## GIS1 – Transcriptional activator/repressor GIS1 in Saccharomyces cerevisiae

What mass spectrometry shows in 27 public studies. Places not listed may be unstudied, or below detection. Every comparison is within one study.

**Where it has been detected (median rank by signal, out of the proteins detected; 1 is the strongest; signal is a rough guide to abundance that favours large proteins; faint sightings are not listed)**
colonies	rank 1400 of 2500 (1 study)
cultured cells	rank 2100 of 4000 (17 studies, middle half 1500 to 2400)

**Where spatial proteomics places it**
nucleus	yeast cells

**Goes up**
wild-type Saccharomyces cerevisiae cells grown in SCD medium; tunicamycin (4 h) vs untreated, in rpn4 deletion cells: 2.3× (n=4)
diploid SK1 budding yeast cells; 10 h vs 0 h in sporulation medium: 2.6× (n=3)
Saccharomyces cerevisiae BY4741 cells; 2 h glycerol at 37°C vs glucose, wild type: 2.2× (n=4)
haploid Saccharomyces cerevisiae cells grown in SCD medium; prior heat shock vs no heat shock, 1 h glucose starvation: 1.5× (n=4)

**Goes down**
Saccharomyces cerevisiae cells; 42 °C for 60 min vs 25 °C, Hsf1-depleted Msn2/4-deleted cells: 5.1× (n=3)
Saccharomyces cerevisiae cells; 2 h recovery vs YPE growth, wild type: 1.6× (n=3)
diploid SK1 budding yeast cells; ndt80 deletion vs wild type, both at 10 h in sporulation medium: 2.4× (n=3)

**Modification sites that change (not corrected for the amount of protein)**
S115 phosphorylation (Q03833): Saccharomyces cerevisiae wild-type cells grown in synthetic dextrose complete medium; nitrogen starvation vs exponential growth, wild type: 2.1× higher (n=6)
S373 phosphorylation (Q03833): Saccharomyces cerevisiae cells grown in synthetic dextrose complete medium; rapamycin for 1 h vs untreated, in npr1 deletion cells: 2× higher (n=3)
S374 phosphorylation (Q03833): Saccharomyces cerevisiae cells grown in synthetic dextrose complete medium; rapamycin for 1 h vs untreated, in npr1 deletion cells: 1.9× higher (n=3)
S398 phosphorylation (Q03833): Saccharomyces cerevisiae cells grown in synthetic dextrose complete medium; rapamycin for 1 h vs untreated, in npr1 deletion cells: 3.9× higher (n=3)
S421 phosphorylation (Q03833): Saccharomyces cerevisiae wild-type cells grown in synthetic dextrose complete medium; nitrogen starvation vs exponential growth, wild type: 3× higher (n=6)
S424 phosphorylation (Q03833): Saccharomyces cerevisiae wild-type cells grown in synthetic dextrose complete medium; nitrogen starvation vs exponential growth, wild type: 1.6× lower (n=6)
S425 phosphorylation (Q03833): Saccharomyces cerevisiae cells grown in synthetic dextrose complete medium; rapamycin for 1 h vs untreated, in npr1 deletion cells: 1.9× higher (n=3)
S425 phosphorylation (Q03833): Saccharomyces cerevisiae wild-type cells grown in synthetic dextrose complete medium; nitrogen starvation vs exponential growth, wild type: 2.4× higher (n=6)
S57 phosphorylation (Q03833): Saccharomyces cerevisiae wild-type cells grown in synthetic dextrose complete medium; nitrogen starvation vs exponential growth, wild type: 1.5× higher (n=6)
S670 phosphorylation (Q03833): Saccharomyces cerevisiae cells grown in synthetic dextrose complete medium; rapamycin for 1 h vs untreated, in npr1 deletion cells: 1.6× higher (n=3)
S672 phosphorylation (Q03833): Saccharomyces cerevisiae wild-type cells grown in synthetic dextrose complete medium; nitrogen starvation vs exponential growth, wild type: 2.1× lower (n=6)
S674 phosphorylation (Q03833): Saccharomyces cerevisiae wild-type cells grown in synthetic dextrose complete medium; nitrogen starvation vs exponential growth, wild type: 2.7× higher (n=6)
S690 phosphorylation (Q03833): Saccharomyces cerevisiae cells grown in SD medium; PKA inhibitor vs untreated, in exponential growth: 2.6× higher (n=3)
S694 phosphorylation (Q03833): Saccharomyces cerevisiae wild-type cells grown in synthetic dextrose complete medium; nitrogen starvation vs exponential growth, wild type: 4.2× higher (n=6)
S696 phosphorylation (Q03833): Saccharomyces cerevisiae cells grown in SD medium; 8 days of starvation vs exponential growth, both untreated: quantified only in day 8 untreated (n=3)
S696 phosphorylation (Q03833): Saccharomyces cerevisiae cells grown in SD medium; heat shock vs exponential growth, both untreated: quantified only in heat shock untreated (n=3)
S734 phosphorylation (Q03833): Saccharomyces cerevisiae cells grown in synthetic dextrose complete medium; rim15 deletion vs wild type, both treated with rapamycin for 1 h: 4.6× lower (n=3)
S734 phosphorylation (Q03833): Saccharomyces cerevisiae cells grown in synthetic dextrose complete medium; rapamycin for 1 h vs untreated, in npr1 deletion cells: 1.9× higher (n=3)
S747 phosphorylation (Q03833): Saccharomyces cerevisiae cells grown in synthetic dextrose complete medium; rapamycin for 1 h vs untreated, in npr1 deletion cells: 1.6× higher (n=3)
S747 phosphorylation (Q03833): Saccharomyces cerevisiae wild-type cells grown in synthetic dextrose complete medium; nitrogen starvation vs exponential growth, wild type: 1.7× higher (n=6)
S747 phosphorylation (Q03833): Saccharomyces cerevisiae BY4741 cells; starvation vs exponential growth: 2.1× lower (n=2)
T353 phosphorylation (Q03833): Saccharomyces cerevisiae wild-type cells grown in synthetic dextrose complete medium; nitrogen starvation vs exponential growth, wild type: 1.7× higher (n=6)
T405 phosphorylation (Q03833): Saccharomyces cerevisiae cells grown in synthetic dextrose complete medium; rapamycin for 1 h vs untreated, in npr1 deletion cells: 1.9× higher (n=3)
T405 phosphorylation (Q03833): Saccharomyces cerevisiae wild-type cells grown in synthetic dextrose complete medium; nitrogen starvation vs exponential growth, wild type: 3.3× higher (n=6)